# Mouse serum metabolites 24 hours after a single higher dose of carbon tetrachloride

Mice were injected with olive oil three times a week for nearly four weeks. A single intraperitoneal dose of 5% carbon tetrachloride (CCl4) replaced the last injection, and serum was sampled 24 hours later. Controls received olive oil throughout. CCl4 is activated by liver CYP2E1 to radicals that cause acute hepatocyte necrosis.

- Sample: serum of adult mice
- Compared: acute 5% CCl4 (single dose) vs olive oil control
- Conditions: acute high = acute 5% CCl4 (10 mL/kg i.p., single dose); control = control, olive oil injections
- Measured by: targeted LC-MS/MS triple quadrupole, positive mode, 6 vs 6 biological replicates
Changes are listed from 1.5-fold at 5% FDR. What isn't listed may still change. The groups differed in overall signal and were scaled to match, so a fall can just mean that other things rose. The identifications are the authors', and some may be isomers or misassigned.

Of 76 compounds tested, 16 were higher and 18 lower in “acute high” than in “control”.

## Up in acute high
molecule	factor	replicates_agreeing
Tryptamine	230-fold	6/6
Taurolithocholic acid	5.3-fold	6/6
Betaine	5-fold	6/6
Glutamic acid	4.9-fold	6/6
Taurohyodeoxycholic acid	3.9-fold	6/6
Ornithine	2.3-fold	6/6
Indolepyruvic acid	2.3-fold	6/6
Lysine	2-fold	6/6
Normetanephrine	1.8-fold	6/6
Glutamine	1.7-fold	6/6
Histidine	1.7-fold	6/6
Threonine	1.7-fold	6/6
Phosphoenolpyruvic acid	1.6-fold	6/6
CAR 16:0	1.6-fold	6/6
Alanine	1.5-fold	6/6
Sphinganine	1.5-fold	6/6

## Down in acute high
metabolite	factor	replicates_agreeing
Hypoxanthine	58-fold	6/6
Inosine	14-fold	6/6
Arginine	8.7-fold	6/6
Adenosine	6.4-fold	6/6
3-Phenylpropionylglycine	4.3-fold	6/6
Pyrogallol	3.4-fold	6/6
Biotin	3.2-fold	6/6
Trimethylamine N-oxide	3.1-fold	6/6
beta-Sitosterol	2.6-fold	5/6
Hippuric acid	2.5-fold	6/6
5-Methylcytidine	2.3-fold	6/6
Cytidine	2.2-fold	6/6
2-Methylhippuric acid	2-fold	6/6
Indole-3-propionic acid	1.9-fold	6/6
Serotonin	1.8-fold	6/6
Cysteic acid	1.8-fold	6/6
Creatinine	1.8-fold	6/6
CAR 6:0	1.7-fold	5/6

Purine metabolites fall strongly: hypoxanthine, inosine and adenosine. Arginine drops while ornithine, glutamate and several other amino acids rise. Gut microbial and dietary metabolites such as hippuric acid, 3-phenylpropionylglycine and trimethylamine N-oxide decrease, and tryptamine's fold change is approximate because it is near the detection limit in controls.